Title: Pseudomonas putida rep (ATP-dependent DNA helicase Rep)

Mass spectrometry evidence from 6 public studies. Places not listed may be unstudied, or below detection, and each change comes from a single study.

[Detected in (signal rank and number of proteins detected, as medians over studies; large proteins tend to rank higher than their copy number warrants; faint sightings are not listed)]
cultured cells	no. 1500 of 2600 (4 studies, 530 to 2500)

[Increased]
engineered Pseudomonas putida KT2440 strain grown in M9 minimal medium; p-coumarate added to D-alanine and L-malate vs D-alanine and L-malate alone: 5.9× (n=3)

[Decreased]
Pseudomonas putida KT2440 engineered strain 2595; 48 h vs 8 h in deepwell plates: 3.5× (n=3)

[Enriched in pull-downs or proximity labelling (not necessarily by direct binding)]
Pseudomonas putida KT2440 cells labeled in situ and enriched on streptavidin; PQQ2 probe vs native PQQ: 2.6× (n=4)
Pseudomonas putida KT2440 cells labeled in situ and enriched on streptavidin; PQQ4 probe vs native PQQ: 2.1× (n=4)